**Mus musculus NADH dehydrogenase [ubiquinone] 1 subunit C1, mitochondrial (Ndufc1)**

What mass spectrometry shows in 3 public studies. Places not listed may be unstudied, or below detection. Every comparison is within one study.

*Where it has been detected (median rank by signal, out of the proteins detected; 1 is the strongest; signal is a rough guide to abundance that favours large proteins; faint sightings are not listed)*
- somatosensory cortex — rank 32 of 250 (1 study)

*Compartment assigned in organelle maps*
- mitochondrion — liver

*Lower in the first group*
- Lrpprc knockout vs control at 7 weeks of age [Percoll-purified mitochondria from hearts of mice]: 2.4× (n=4)